## GLYMA_14G061500 Uncharacterized protein in Glycine max

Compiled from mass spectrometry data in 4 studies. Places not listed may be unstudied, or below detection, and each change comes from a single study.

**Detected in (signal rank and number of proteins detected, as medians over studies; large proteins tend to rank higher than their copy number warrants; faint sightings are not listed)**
• tofu | #830 of 1300 (1 study)
• root | #2400 of 5500 (1 study)
• radicle | #1800 of 3100 (1 study)

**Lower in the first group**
• first trifoliate leaves of soybean (Williams 82) seedlings grown hydroponically; low phosphate vs high phosphate: 1.9x (n=3)
• roots including hypocotyl of 4-day-old soybean seedlings, cultivar Enrei; flooding (2 days) vs non-flooded, in wild type: 1.6x (n=3)
• roots including hypocotyl of 4-day-old soybean seedlings, flooding-tolerant mutant line; flooding (2 days) vs non-flooded, in mutant line: 1.7x (n=3)